== NUP93 (Nuclear pore complex protein Nup93) in Macaca fascicularis ==

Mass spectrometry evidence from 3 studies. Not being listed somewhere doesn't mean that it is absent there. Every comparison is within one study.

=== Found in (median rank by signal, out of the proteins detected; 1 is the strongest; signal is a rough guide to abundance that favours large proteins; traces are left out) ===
* sperm  #640 of 1500 (1 study)
* liver  #1200 of 4300 (1 study)
* spinal cord  #3000 of 5200 (1 study)
* cerebral cortex  #3600 of 5300 (1 study)